Bordetella pertussis Membrane protein (BP3522)

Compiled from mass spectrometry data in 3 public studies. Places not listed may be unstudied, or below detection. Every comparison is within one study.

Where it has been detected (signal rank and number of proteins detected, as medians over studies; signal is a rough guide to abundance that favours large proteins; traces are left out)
cultured cells — no. 1200 of 2300 (1 study)

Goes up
hfq deletion vs wild type, both in iron-replete medium [Bordetella pertussis Tohama I cultured in Steiner-Scholte medium]: quantified only in hfq mutant iron-replete (n=4)
iron-depleted vs iron-replete medium, wild type [Bordetella pertussis Tohama I cultured in Steiner-Scholte medium]: quantified only in WT iron-depleted (n=4)
18 h 45 min vs 12 h of batch culture [Bordetella pertussis Tohama I cells from batch bioreactor cultures in chemically defined Stainer-Scholte-derived medium]: 2.5× (n=3)

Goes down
hfq deletion vs wild type, both in iron-depleted medium [Bordetella pertussis Tohama I cultured in Steiner-Scholte medium]: 6.4× (n=4)
iron-depleted vs iron-replete medium, hfq mutant [Bordetella pertussis Tohama I cultured in Steiner-Scholte medium]: 7.5× (n=4)
50 mM MgSO4 modulating conditions vs non-modulating conditions, in wild type [Bordetella pertussis Tohama I cells grown in Stainer-Scholte medium]: 1.9× (n=5)